Title: Arabidopsis thaliana RPL27AC (Large ribosomal subunit protein uL15x)

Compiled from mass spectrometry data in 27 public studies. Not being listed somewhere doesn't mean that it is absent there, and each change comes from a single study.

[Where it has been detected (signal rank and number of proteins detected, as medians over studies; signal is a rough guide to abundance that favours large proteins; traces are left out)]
  mature pollen — rank 27 of 3700 (1 study)
  embryo — rank 21 of 1900 (1 study)
  cell suspension culture — rank 190 of 4800 (1 study)
  seed — rank 230 of 1400 (1 study)
  cultured cells — rank 390 of 3500 (1 study)
  shoot — rank 420 of 3400 (2 studies, 180 to 670)
  root — rank 960 of 6400 (2 studies, 400 to 1500)
  seedling — rank 1300 of 3800 (7 studies, 310 to 3300)
  leaf — rank 1400 of 3200 (5 studies, 520 to 2800)

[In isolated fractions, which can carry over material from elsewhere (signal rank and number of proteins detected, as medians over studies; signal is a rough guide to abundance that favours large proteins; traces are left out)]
  shoot, thylakoids — rank 660 of 2600 (1 study)

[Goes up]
  26 h vs 6 h after imbibition [seeds of Arabidopsis thaliana Col-0]: 2x (n=3)
  carbon starvation vs control with carbon [Arabidopsis thaliana Col-0 plants]: 1.6x (n=4)
  carbon starvation vs control with carbon, in atg5 knockout [Arabidopsis thaliana plants]: 1.5x (n=4)
  carbon starvation vs control with carbon, in atg7 knockout [Arabidopsis thaliana plants]: 1.8x (n=4)
  carbon starvation vs control with carbon, in atg8 nine-gene mutant [Arabidopsis thaliana plants]: 1.8x (n=4)

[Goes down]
  cold (5 °C, 7 days) in the dark vs 20 °C at standard light, both with dexamethasone [leaves of hydroponically grown Arabidopsis thaliana plants carrying dexamethasone-inducible HvCKX2 (DEX:CKX)]: 1.7x

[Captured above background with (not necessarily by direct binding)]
  YFP-RH3 pull-down vs untransformed control, Pst DC3000 hrcC- inoculated [anti-GFP pull-downs from leaves of adult Arabidopsis thaliana plants inoculated with Pseudomonas syringae pv. tomato DC3000 hrcC-]: 3.4x (n=3)
  RPL18 pull-down vs Col-0 control [immunoprecipitates from mitochondria-enriched fractions of Arabidopsis thaliana seedlings]: quantified only in RPL18 IP (n=2)
  ERC1-TurboID pull-down vs TurboID alone [streptavidin pull-downs of biotinylated proteins from Arabidopsis thaliana seedlings expressing TurboID]: 2.5x (n=3)

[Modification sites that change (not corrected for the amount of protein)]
  K87 ubiquitination (K-ε-GG) (P49637): dexamethasone (10 µM, 6 h, VND7 induction) vs mock, in VND7-VP16-GR line [10-day-old Arabidopsis thaliana seedlings]: 3.3x lower (n=4)